Elongation factor Ts (tsf) in Citrobacter rodentium

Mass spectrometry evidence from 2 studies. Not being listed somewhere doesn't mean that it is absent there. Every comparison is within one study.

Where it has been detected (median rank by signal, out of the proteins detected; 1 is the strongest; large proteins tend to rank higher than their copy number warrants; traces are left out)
colon epithelium (Mus musculus with Citrobacter rodentium)  rank 2800 of 6300 (1 study)

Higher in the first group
EpCAM+ colonic epithelial cells sorted from distal colon of C57BL/6 mice | wild-type C. rodentium-attached cells (6 dpi) vs uninfected | 16-fold (n=3)
EpCAM+ colonic epithelial cells sorted from distal colon of C57BL/6 mice | CRM12 C. rodentium-attached cells (6 dpi) vs uninfected | 5.2-fold (n=3)
EpCAM+ colonic epithelial cells sorted from distal colon of C57BL/6 mice | C. rodentium-attached vs non-attached cells, wild-type infection at 6 dpi | 8.4-fold (n=3)
EpCAM+ colonic epithelial cells sorted from distal colon of C57BL/6 mice | C. rodentium-attached vs non-attached cells, CRM12 infection at 6 dpi | 3.6-fold (n=3)